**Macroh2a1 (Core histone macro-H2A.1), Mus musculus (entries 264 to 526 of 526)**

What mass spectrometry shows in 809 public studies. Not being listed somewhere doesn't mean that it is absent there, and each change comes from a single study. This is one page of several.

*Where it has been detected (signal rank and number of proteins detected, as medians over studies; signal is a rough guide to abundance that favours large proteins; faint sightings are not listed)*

* tear fluid [no. 510 of 1300 (2 studies, 340 to 680)]
* gastrocnemius muscle [no. 800 of 3100 (6 studies, 660 to 1200)]
* soleus muscle [no. 970 of 4500 (6 studies, 790 to 1100)]
* B16 cells [no. 1100 of 5600 (1 study)]
* brainstem [no. 1000 of 5000 (2 studies, 740 to 1300)]
* diaphragm [no. 1200 of 6100 (1 study)]
* small mesenteric artery [no. 490 of 1100 (1 study)]
* MH22a cells [no. 1200 of 6300 (1 study)]
* middle cerebral artery [no. 500 of 1100 (1 study)]
* NCU10K cells [no. 930 of 3600 (1 study)]
* circle of Willis [no. 990 of 4000 (1 study)]
* hippocampal slice culture [no. 680 of 1800 (1 study)]
* spinal cord neural stem cells [no. 1200 of 5400 (1 study)]
* bronchoalveolar lavage fluid [no. 700 of 1900 (2 studies, 370 to 1000)]
* NIH-3T3 cells [no. 1100 of 4600 (8 studies, middle half 880 to 1300)]
* RIL-175 cells [no. 720 of 1900 (1 study)]
* ventral mesencephalon [no. 630 of 1500 (1 study)]
* lung tumor-derived cells [no. 720 of 1800 (1 study)]
* B16-F10 cells [no. 1500 of 7400 (1 study)]
* spermatocytes [no. 1400 of 7000 (1 study)]
* Pfa1 cells [no. 1100 of 4100 (1 study)]
* triceps brachii muscle [no. 770 of 2000 (1 study)]
* nucleus accumbens [no. 670 of 1500 (2 studies, 530 to 820)]
* liver sinusoidal endothelial cells [no. 1400 of 6500 (1 study)]
* Pfa1 embryonic fibroblasts [no. 770 of 1900 (1 study)]
* midbrain [no. 1300 of 5100 (1 study)]
* sperm [no. 1200 of 4600 (2 studies)]
* N9 microglia [no. 1400 of 6300 (1 study)]
* cortical astrocytes [no. 1400 of 6500 (1 study)]
* extensor digitorum longus muscle [no. 1000 of 3400 (2 studies, 970 to 1100)]
* brain endothelial cells [no. 1000 of 3100 (7 studies, 30 to 1700)]
* granulosa cells [no. 1000 of 3200 (1 study)]
* lens [no. 1000 of 3100 (2 studies, 390 to 1700)]
* neuroblastoma tumor [no. 1700 of 8200 (2 studies, 260 to 3100)]
* sciatic nerve [no. 1200 of 3900 (2 studies, 1100 to 1300)]
* cardiomyocytes [no. 820 of 1800 (3 studies, 660 to 920)]
* quadriceps muscle [no. 1100 of 3100 (3 studies, 670 to 1100)]
* embryonic cerebral cortex [no. 1500 of 6200 (2 studies, 1100 to 2000)]
* cardiac endothelial cells [no. 910 of 2100 (1 study)]
* lung fibroblasts [no. 1700 of 7100 (1 study)]
* ML-1 cells [no. 1700 of 7000 (1 study)]
* cochlea [no. 720 of 1300 (1 study)]
* colonic mucus [no. 790 of 1500 (1 study)]
* right atrium [no. 1500 of 5500 (2 studies, 670 to 2300)]
* heart infarct border zone [no. 1100 of 2900 (1 study)]
* TtT/GF cells [no. 910 of 2000 (1 study)]
* caudate putamen [no. 820 of 1500 (1 study)]
* blood plasma [no. 710 of 1100 (1 study)]
* Purkinje cells [no. 1100 of 2600 (1 study)]
* heart left ventricle [no. 1000 of 2200 (5 studies, 490 to 2000)]
* gastruloids [no. 1500 of 5000 (1 study)]
* medial prefrontal cortex [no. 1100 of 2400 (1 study)]
* cortical projection neurons [no. 850 of 1400 (1 study)]
* cortico-hippocampal neurons [no. 1500 of 3800 (1 study)]
* flexor digitorum brevis muscle [no. 1000 of 1700 (1 study)]
* medial forebrain bundle [no. 960 of 1500 (1 study)]
* embryo head [no. 2200 of 7400 (1 study)]
* lacrimal gland [no. 960 of 1500 (1 study)]
* lens fiber cells [no. 1300 of 2400 (1 study)]
* kidney (Mus musculus with Mouse kidney parvovirus) [no. 1200 of 2100 (1 study)]
* skin fibroblasts [no. 2100 of 5400 (1 study)]
* embryo [no. 2200 of 5400 (2 studies, 1600 to 2900)]
* liver endothelial cells [no. 2000 of 4100 (1 study)]
* late 1-cell embryo [no. 2300 of 5200 (2 studies, 2100 to 2600)]
* ventral tegmental area [no. 1900 of 3200 (1 study)]
* oocytes and preimplantation embryos [no. 1700 of 2600 (1 study)]
* pancreatic ductal adenocarcinoma xenograft (Homo sapiens with Mus musculus) [no. 1800 of 2800 (1 study)]
* full-grown oocytes [no. 2500 of 4200 (1 study)]
* hippocampal graft (Homo sapiens with Mus musculus) [no. 3400 of 7600 (1 study)]
* alveolar macrophages [no. 2500 of 4000 (1 study)]
* MII oocytes [no. 3000 of 5200 (2 studies, 2900 to 3000)]
* late 2-cell embryo [no. 3100 of 5200 (2 studies, 2600 to 3500)]
* mammary xenograft tumor (Homo sapiens with Mus musculus) [no. 5600 of 8100 (1 study)]

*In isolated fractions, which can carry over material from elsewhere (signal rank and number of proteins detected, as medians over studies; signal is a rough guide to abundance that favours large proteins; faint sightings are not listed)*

* pluripotent stem cells, chromatin [no. 32 of 5600 (1 study)]
* liver, pericentric heterochromatin [no. 21 of 2100 (1 study)]
* embryonic fibroblasts, chromatin gradient fraction 4 [no. 21 of 1900 (1 study)]
* brain, pericentric heterochromatin [no. 32 of 2800 (1 study)]
* embryonic stem cells, mitotic chromosomes [no. 46 of 3100 (1 study)]
* retina outer nuclear layer, outer nuclear layer [no. 62 of 3200 (1 study)]
* AML12 cells, extracellular vesicles [no. 18 of 240 (1 study)]
* forebrain excitatory neurons, nucleus [no. 63 of 2100 (1 study)]
* embryonic stem cells, chromatin [no. 82 of 3400 (6 studies, 36 to 470)]
* pachytene/diplotene/diakinesis spermatocytes, chromatin [no. 64 of 2000 (1 study)]
* primary hepatocytes, culture medium [no. 76 of 2900 (1 study)]
* embryonic stem cells, acid-extracted histones [no. 51 of 1200 (1 study)]
* early differentiated embryonic stem cells, chromatin [no. 100 of 4200 (1 study)]
* Neuro-2a cells, insoluble fraction [no. 50 of 800 (1 study)]
* liver, extracellular vesicles [no. 71 of 1400 (1 study)]
* embryonic fibroblasts, chromatin gradient fraction 3 [no. 62 of 990 (1 study)]
* liver, nuclear extract [no. 170 of 6500 (1 study)]
* MIN6 cells, extracellular vesicles [no. 71 of 1100 (1 study)]
* kidney, nuclear extract [no. 200 of 7200 (1 study)]
* lung, nuclear extract [no. 210 of 7400 (1 study)]
* brain, nucleus [no. 210 of 3100 (1 study)]
* embryonic fibroblasts, chromatin gradient fraction 2 [no. 170 of 1900 (1 study)]
* leptotene/zygotene spermatocytes, chromatin [no. 160 of 1700 (1 study)]
* splenic dendritic cells, plasma membrane [no. 150 of 1400 (1 study)]
* embryonic stem cells, nucleus [no. 300 of 4900 (2 studies, 290 to 310)]
* skeletal muscle, insoluble fraction [no. 190 of 1800 (1 study)]
* gonadal white adipocytes, culture medium [no. 400 of 6900 (1 study)]
* epiblast stem cells, chromatin [no. 320 of 4000 (1 study)]
* RAW264.7 cells, exosomes [no. 150 of 790 (1 study)]
* bone marrow c-Kit+ cells, culture medium [no. 180 of 1000 (1 study)]
* urinary bladder, integral membranes [no. 260 of 1800 (1 study)]
* pancreas, soluble fraction [no. 380 of 4000 (1 study)]
* T cells, extracellular vesicles [no. 160 of 620 (1 study)]
* cerebellum, synaptic membranes [no. 350 of 3000 (1 study)]
* lung, soluble fraction [no. 300 of 1900 (1 study)]
* brain and spinal cord, myelin [no. 480 of 4400 (1 study)]
* reprogrammed hepatocytes, culture medium [no. 300 of 1700 (1 study)]
* spinal cord, insoluble fraction [no. 460 of 3800 (1 study)]
* bone marrow neutrophils, neutrophil extracellular traps [no. 530 of 4600 (1 study)]
* lung, insoluble fraction [no. 340 of 2000 (1 study)]
* heart, decellularized extracellular matrix [no. 410 of 2600 (1 study)]
* liver, membranes [no. 470 of 3500 (1 study)]
* brown adipose tissue, mitochondria [no. 530 of 4300 (1 study)]
* lung, integral membranes [no. 380 of 2200 (1 study)]
* brain, synaptoneurosomes [no. 540 of 4300 (1 study)]
* retina, membranes [no. 420 of 2600 (2 studies, 30 to 820)]
* liver, nucleus [no. 440 of 2800 (1 study)]
* dental epithelium, nucleus [no. 370 of 2000 (1 study)]
* cerebral cortex, synaptoneurosomes [no. 770 of 8600 (1 study)]
* bone marrow neutrophils, neutrophil extracellular traps (Mus musculus with SFTS virus) [no. 560 of 4200 (1 study)]
* prostate dorsolateral lobe, extracellular matrix [no. 300 of 1200 (1 study)]
* spleen, integral membranes [no. 430 of 2200 (1 study)]
* brain microvessels, microvascular fragments [no. 870 of 9100 (1 study)]
* bone marrow, cytoplasm [no. 800 of 7300 (1 study)]
* lung, extracellular vesicles [no. 500 of 2600 (1 study)]
* cortical neuron soma, soma [no. 760 of 5800 (1 study)]
* retina photoreceptor segments, photoreceptor segments [no. 550 of 3000 (1 study)]
* 8661 pancreatic cancer cells, culture medium [no. 520 of 2600 (1 study)]
* heart, membranes [no. 760 of 4900 (1 study)]
* adipocytes, extracellular vesicles [no. 480 of 1800 (1 study)]
* intestine, integral membranes [no. 510 of 1900 (1 study)]
* bone marrow, membranes [no. 1200 of 8500 (1 study)]
* SCLC cells, extracellular vesicles [no. 630 of 2300 (1 study)]
* tail tendon, soluble fraction [no. 670 of 2500 (1 study)]
* iKras PDAC cells, OOPS organic phase [no. 700 of 2600 (1 study)]
* stem cells, chromatin [no. 1000 of 4300 (1 study)]
* pancreatic cancer cells, culture medium [no. 820 of 2800 (1 study)]
* T-cell blasts, exosomes [no. 970 of 3500 (1 study)]
* small intestinal epithelial cells, membranes [no. 1800 of 6400 (1 study)]

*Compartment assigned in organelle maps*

* nucleus [liver, RAW264.7 cells]

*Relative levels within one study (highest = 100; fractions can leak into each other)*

* kidney 100, liver 74, brain 57
* lung 100, kidney 31
* blastocyst 100, morula 12, late 1-cell embryo 11, 4-cell embryo 8, down to late 2-cell embryo 7
* liver pericentric heterochromatin 100, brain pericentric heterochromatin 47, brain nucleus 2, liver nucleus 2
* tendon 100, muscle-tendon junction 51, skeletal muscle 43
* microglia 100, cultured microglia 25, BV-2 cells 4
* cerebellum 100, hippocampus 46, cerebral cortex 38
* lung 100, large intestine 44, gonadal adipose tissue 43, stomach 41, down to spleen 6
* fractions of neural stem cells: nucleus 100, cytosol 1, whole 1
* cerebellum 100, olfactory bulb 74, septum 46, tectum 42, down to frontal cortex 30
* fractions of 4T1 cells: small extracellular vesicles 100, large extracellular vesicles 27, 2800 g pellet 26, blebbisomes 20, down to motile vesicles 4

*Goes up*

* trametinib plus nintedanib (3 days) vs untreated, in secreted proteins in concentrated culture supernatant of mouse 9091 pancreatic cancer cells: 5.9× (n=3)
* trametinib plus nintedanib (7 days) vs untreated, in secreted proteins in concentrated culture supernatant of mouse 9091 pancreatic cancer cells: 6.8× (n=3)
* Myc knockout vs control, in splenic follicular B cells from mice, sorted and activated in culture with anti-IgM and IL-4 for 24 h: 1.5× (n=3)
* obese vs lean mice, SEC-isolated AdEVs, in adipocyte-derived extracellular vesicles from epididymal white adipose tissue of male C57BL/6J mice, isolated by size-exclusion chromatography: quantified only in obese SEC (n=4)
* rapamycin vs no rapamycin, both with anti-IgM + anti-CD40 + IL-4, in primary B cells from mouse lymph nodes, activated in culture: 1.6× (n=3)
* MYCi361 vs untreated, both activated, in primary B cells from mouse lymph nodes: 1.6× (n=3)
* blastocyst vs full-grown oocyte, in blastocysts from C57BL/6J female x PWK/PhJ male mice, cultured in vitro from 8-cell embryos vs full-grown oocytes of C57BL/6J female mice: quantified only in Blastocyst (n=2)
* mTOR inhibitor (2 days) vs normal E4.5, in single pre-implantation mouse embryos: 3.4× (n=5)
* mTOR inhibitor (5 days) vs normal E4.5, in single pre-implantation mouse embryos: 3× (n=4)
* LPS (48 h) vs unchallenged, wild type mice, in bronchoalveolar lavage fluid of mice: 2.4×
* LPS (48 h) vs unchallenged, mannose receptor knockout mice, in bronchoalveolar lavage fluid of mice: 3.6×
* DSS colitis day 38 vs healthy, in decellularized extracellular matrix of colon from mice: 3.2× (n=5)
* DSS colitis day 80 vs healthy, in decellularized extracellular matrix of colon from mice: 2.5× (n=5)
* CYLD-deficient vs wild-type, day 3 of reprogramming, in mouse embryonic fibroblasts and early iPSC colonies during reprogramming with Yamanaka factors: 1.7× (n=3)
* CYLD-deficient vs wild-type, day 4 of reprogramming, in mouse embryonic fibroblasts and early iPSC colonies during reprogramming with Yamanaka factors: 1.5× (n=3)
* 2i + LIF medium vs serum + LIF medium, in chromatin purified by SPACE from 46C mouse embryonic stem cells: 5.9× (n=2)
* 2i + LIF medium vs serum + LIF medium, in 46C mouse embryonic stem cells: 2.1× (n=2)
* mTOR inhibitor (48 h) vs untreated, in mouse E14 embryonic stem cells: 1.9× (n=3)
* 8 weeks high-fat diet vs 8 weeks regular chow, in epididymal visceral white adipose tissue of mice: 1.6× (n=5)
* 4 weeks high-fat diet then 4 weeks chow vs 8 weeks regular chow, in epididymal visceral white adipose tissue of mice: 1.7× (n=5)
* 96 h vs 0 h, in mouse embryonic stem cell-derived gastruloids: 1.8× (n=3)
* 120 h vs 0 h, in mouse embryonic stem cell-derived gastruloids: 3× (n=3)
* unilateral ureteral obstruction vs sham operation, in kidney of adult mice: 1.8× (n=5)
* K6W-Ub transgenic vs wild type, at postnatal day 1, in whole lenses of postnatal day 1 C57BL/6J mice: 1.6× (n=3)
* NRF1 knockout vs control, in liver of adult C57BL/6 mice: 2.1× (n=12)
* 450 mOsm/l medium vs 350 mOsm/l control, both at 37 °C, in quiescent primary lung fibroblasts from mice, grown to confluence in culture: 1.3× (n=2)
* 4F mini-oocytes (day 21) vs in vivo fully grown oocytes, in oocyte-like cells (mini-oocytes) induced in culture from mouse embryonic stem cells vs fully grown oocytes collected from ovaries of mice: 21× (n=3)
* 8F mini-oocytes (day 21) vs in vivo fully grown oocytes, in oocyte-like cells (mini-oocytes) induced in culture from mouse embryonic stem cells vs fully grown oocytes collected from ovaries of mice: 13× (n=3)
* monocytic MDSC vs TAM, in purified monocytic myeloid-derived suppressor cells differentiated ex vivo from bone marrow of C57BL/6 mice vs ex vivo differentiated bone marrow-derived myeloid cells of C57BL/6 mice cultured in B16F0-MCSF conditioned medium: 2.1× (n=3)
* valinomycin vs vehicle, in mouse NIH-3T3 fibroblasts: 1.7× (n=3)
* cerulein-induced acute pancreatitis vs sham, in pancreas of mice: 1.7× (n=6)
* early pachytene vs zygotene spermatocytes, in sorted male germ cells from mouse testis: 1.6× (n=3)
* 4 weeks vs 1 week of age, in spleen of C57BL/6J mice: 2.2× (n=10)
* R6/2 vs non-carrier, both with astrocyte-targeted ZFP, in striatum of mice: 1.9× (n=3)

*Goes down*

* LPS + IL-4 stimulation vs naive, in primary B cells from mouse lymph nodes, activated in culture: 2.3× (n=3)
* activated vs naive, in primary B cells from mouse lymph nodes: 2× (n=3)
* LPS and IL-4 (24 h) vs naive, in CD19+ B cells sorted from lymph nodes of adult C57BL/6 mice: 1.8× (n=3)
* anti-CD40 + IL-4 (40 h) vs naive, in B cells purified from lymph nodes of adult C57BL/6 mice: 3.9× (n=3)
* anti-IgM (40 h) vs naive, in B cells purified from lymph nodes of adult C57BL/6 mice: 3.4× (n=3)
* anti-IgM + anti-CD40 (40 h) vs naive, in B cells purified from lymph nodes of adult C57BL/6 mice: 4.3× (n=3)
* anti-IgM + anti-CD40 + IL-4 (40 h) vs naive, in B cells purified from lymph nodes of adult C57BL/6 mice: 5.6× (n=3)
* anti-IgM + IL-4 (40 h) vs naive, in B cells purified from lymph nodes of adult C57BL/6 mice: 6.1× (n=3)
* Compound 27 Elovl1 inhibitor (7 days) vs vehicle, in membrane fraction of bone marrow cells from INR leukemic mice co-cultured with bone marrow endothelial cells: 2.8× (n=3)
* FOXK1 overexpression vs empty vector, non-stimulated, in primary CD4+ T cells from mice transduced with a Foxk1 vector vs primary CD4+ T cells from mice transduced with an empty vector: 1.6× (n=4)
* FOXK1 overexpression vs empty vector, both activated with CD3/CD28 for 24 h, in primary CD4+ T cells from mice transduced with a Foxk1 vector vs primary CD4+ T cells from mice transduced with an empty vector: 1.7× (n=4)
* FOXK1 overexpression vs empty vector, both activated with CD3/CD28 for 48 h, in primary CD4+ T cells from mice transduced with a Foxk1 vector vs primary CD4+ T cells from mice transduced with an empty vector: 2× (n=4)
* CD3/CD28 activation for 48 h vs non-stimulated, empty vector, in primary CD4+ T cells from mice transduced with an empty vector: 2× (n=4)
* CD3/CD28 stimulation for 48 h vs not stimulated, Foxk1 knockout, in CD8+ T cells from wild-type mice: 5.1× (n=4)
* 24 h of epiblast-like cell induction vs untreated, in mouse embryonic stem cells (E14TG2a) differentiated towards epiblast-like cells: 1.9× (n=4)
* 48 h of epiblast-like cell induction vs untreated, in mouse embryonic stem cells (E14TG2a) differentiated towards epiblast-like cells: 6.4× (n=4)
* 72 h of epiblast-like cell induction vs untreated, in mouse embryonic stem cells (E14TG2a) differentiated towards epiblast-like cells: 12× (n=4)
* serum/LIF steady state vs 2iL ground state, in mouse E14Tg2a embryonic stem cells: 4.1× (n=3)
* epiblast-like stem cells (72 h) vs 2iL ground state, in mouse E14Tg2a embryonic stem cells: 4.6× (n=3)
* 2iL to serum/LIF for 1 day vs 2iL, in mouse E14Tg2a embryonic stem cells: 2.2× (n=3)
* 2iL to serum/LIF for 3 days vs 2iL, in mouse E14Tg2a embryonic stem cells: 4.7× (n=3); this study has 2 more such comparisons
* epiblast-like cells (48 h differentiation) vs naive embryonic stem cells, both wild type, in epiblast-like cells differentiated for 48 h from mouse J1 embryonic stem cells vs naive mouse J1 embryonic stem cells cultured in 2i/LIF: 5.9× (n=3)
* 48 h vs 0 h, in mouse embryonic stem cell-derived gastruloids: 2.3× (n=3)
* 72 h vs 0 h, in mouse embryonic stem cell-derived gastruloids: 3.2× (n=3)
* cardiac-specific Cox10 knockout vs wild type, in heart of young mice: 1.5× (n=5)
* day 4 neutrophils vs day 0 progenitors, control cells, in neutrophils differentiated from mouse Hoxb8 cells for 4 days vs mouse Hoxb8 cell-derived progenitors, before differentiation: 1.8× (n=3)
* high-fat diet-induced obesity vs chow-fed control, in inguinal white adipose tissue of adult male C57BL/6J mice: 2.5× (n=5)
* Mycobacterium tuberculosis infection (MOI 5, 24 h) vs uninfected, in J774.2 mouse macrophage cells: 1.9× (n=3)
* alectinib vs DMSO, in mouse lung tumor-derived cells expressing Eml4-Alk variant 1: 2× (n=4)
* IgE and IL-4 vs untreated, in cultured primary mouse mast cells: 1.7× (n=4)
* IL-4 and IL-33 vs untreated, in cultured primary mouse mast cells: 1.7× (n=4)
* IgE, IL-4 and IL-33 vs untreated, in cultured primary mouse mast cells: 1.8× (n=4)
* APP NL-G-F knock-in vs wild type, 12 months old, in CD11b-positive microglia isolated from cerebrum of mice: 1.8× (n=3)
* lean-mouse adipocyte EVs (ultracentrifugation) vs vehicle, in SILAC heavy-labelled mouse MIN6 insulinoma cells: 1.6× (n=4)
* 24 h activation with anti-CD3/CD28 vs resting, young mice, in naive CD4+ T cells purified from spleens of mice: 2.1× (n=3)
* valinomycin with oleic acid vs valinomycin alone, in mouse NIH-3T3 fibroblasts: 3.2× (n=3)
* postnatal day 5 vs day 2, in oocytes isolated from mouse ovaries: 4.6× (n=6)
* postnatal day 10 vs day 5, in oocytes isolated from mouse ovaries: 1.9× (n=6)
* postnatal day 15 vs day 10, in oocytes isolated from mouse ovaries: 2.5× (n=6)
* beta-cell Vps41 knockout vs floxed control, in pancreatic islets of female mice: 1.6× (n=3)
* beta-cell Atg7 knockout vs littermate control, in islets of Langerhans from young adult mice: 1.5× (n=3)
* activated (CD11a-positive) vs control (CD11a-negative) CD4+ T cells, in wild-type mice, in flow-sorted splenic CD4+ T cells from Plasmodium chabaudi-infected mice at day 6 of infection: 3.4× (n=3)
* activated (CD11a-positive) vs control (CD11a-negative) CD4+ T cells, in P2rx7 knockout mice, in flow-sorted splenic CD4+ T cells from Plasmodium chabaudi-infected mice at day 6 of infection: 4.4× (n=3)

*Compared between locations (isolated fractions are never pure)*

* big EVs vs small EVs, in Mus musculus 4T1 cells: quantified only in small EVs (n=3)
* MoVes vs small EVs, in extracellular vesicles from mouse 4T1 breast cancer cells: 22× lower (n=3)
* MoVes vs large EVs, in extracellular vesicles from mouse 4T1 breast cancer cells: 7.3× lower (n=3)
* pericentric heterochromatin vs whole nuclei, brain, in Mus musculus brain: 23× higher (n=3)
* brain capillary fraction vs whole brain lysate, in Mus musculus: 3.9× higher (n=4)
* isolated brain endothelial cells vs full brain tissue, in Mus musculus: 490× higher (n=4)
* cerebellum vs hippocampus, males, in Mus musculus synaptic membranes: 3.3× higher (n=4)
* cerebellum vs frontal cortex, in Mus musculus: 3.3× higher (n=8)
* dentate gyrus granule cells vs CA pyramidal cells, in Mus musculus: 2.6× higher (n=2)
* RFP-positive vs reporter-negative cells, in FACS-sorted cells from mouse embryonic stem cell-derived gastruloids: 1.6× higher (n=3)
* crypt region (Paneth cell-enriched) vs smooth muscle, in laser-capture microdissected regions of mouse small intestine: 2× higher (n=3)
* kidney vs brain, in Mus musculus: 1.7× higher (n=2)
* pericentric heterochromatin vs whole nuclei, liver, in Mus musculus liver: 49× higher (n=3)
* lung vs kidney, in Mus musculus: 2.6× higher (n=3)
* lung vs liver, in Mus musculus membranes: 83× higher (n=3)
* lung vs liver, ZT7, in Mus musculus nuclear extract: 2.6× lower (n=3)
* nucleus vs whole cell input, in mouse neural stem cells: 180× higher (n=4)
* nucleus vs cytosol, in mouse neural stem cells: 120× higher (n=4)
* preCFU-E vs preMegE, both wild type, in Mus musculus: 2.1× lower (n=3)
* outer nuclear layer vs photoreceptor segments, in control mice, in Mus musculus: 9.8× higher (n=6)
* TIS vs parental cell lysate, in Mus musculus T-cell blasts: 53× lower (n=3)
* exosomes vs parental cell lysate, in Mus musculus T-cell blasts: 18× lower (n=3)
* TIS vs parental cell lysate, in Mus musculus T-cell blasts: 27× lower (n=3)
* exosomes vs parental cell lysate, in Mus musculus T-cell blasts: 6× lower (n=3)
* CD8+ vs CD4+ T-cell blast lysate, in Mus musculus T-cell blasts: 1.5× lower (n=3)

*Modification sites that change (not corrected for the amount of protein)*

* S170 phosphorylation (Q9QZQ8): JAK2 V617F vs wild-type JAK2, both untreated, in mouse Ba/F3 pro-B cells expressing JAK2: 1.7× higher (n=4)
* S173 phosphorylation (Q9QZQ8): JAK2 V617F vs wild-type JAK2, both untreated, in mouse Ba/F3 pro-B cells expressing JAK2: 2.2× higher (n=4)
* S173 phosphorylation (Q9QZQ8): ruxolitinib and EPO vs EPO alone, wild-type JAK2, in mouse Ba/F3 pro-B cells expressing JAK2: 1.6× higher (n=4)
* S173 phosphorylation (Q9QZQ8): 72 h of epiblast-like cell induction vs untreated, in mouse embryonic stem cells (E14TG2a) differentiated towards epiblast-like cells: quantified only in 0 min (n=4)
* T175 phosphorylation (Q9QZQ8): pilocarpine-induced status epilepticus vs mock treatment, both 4 h after, diazepam given to both, in hippocampus of adult male C57BL/6N mice: 1.5× higher (n=4)
* T178 phosphorylation (Q9QZQ8): etoposide (0.5 µM, 4 h) vs untreated, in mouse embryonic stem cells grown in SILAC medium: 1.6× higher (n=2)
* T178 phosphorylation (Q9QZQ8): pilocarpine-induced status epilepticus vs mock treatment, both 4 h after, diazepam given to both, in hippocampus of adult male C57BL/6N mice: 1.6× higher (n=4)